Fjoh_2542 – Coproporphyrinogen-III oxidase in Flavobacterium johnsoniae

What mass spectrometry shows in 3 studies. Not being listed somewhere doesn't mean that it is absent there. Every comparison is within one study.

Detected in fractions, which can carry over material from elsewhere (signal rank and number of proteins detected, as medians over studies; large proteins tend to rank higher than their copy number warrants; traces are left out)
cultured cells, soluble fraction  no. 53 of 2400 (1 study)
cultured cells, membranes  no. 79 of 1800 (1 study)
cultured cells, outer membrane  no. 99 of 1800 (1 study)

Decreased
BamA depletion (aTC removed 6 h) vs BamA induced (with aTC) — membranes of Flavobacterium johnsoniae UW101 bamA depletion strain grown in CYE medium — 3.2-fold (n=3)